TCDM_05815, B30.2/SPRY domain-containing protein in Trypanosoma cruzi [V5BMI4]

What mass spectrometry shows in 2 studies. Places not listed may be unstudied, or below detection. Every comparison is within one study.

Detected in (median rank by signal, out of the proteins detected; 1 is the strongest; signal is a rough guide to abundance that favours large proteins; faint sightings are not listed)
- cultured cells | #1100 of 3500 (2 studies, 680 to 1500)

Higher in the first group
- metacyclic trypomastigotes vs epimastigotes — Trypanosoma cruzi Sylvio X10 metacyclic trypomastigotes purified from culture vs Trypanosoma cruzi Sylvio X10 epimastigotes from axenic culture — 3.2x (n=4)
- cell-derived trypomastigotes vs epimastigotes — Trypanosoma cruzi Sylvio X10 cell culture-derived trypomastigotes from infected H9-C2 cardiomyocyte cultures vs Trypanosoma cruzi Sylvio X10 epimastigotes from axenic culture — 3.2x (n=4)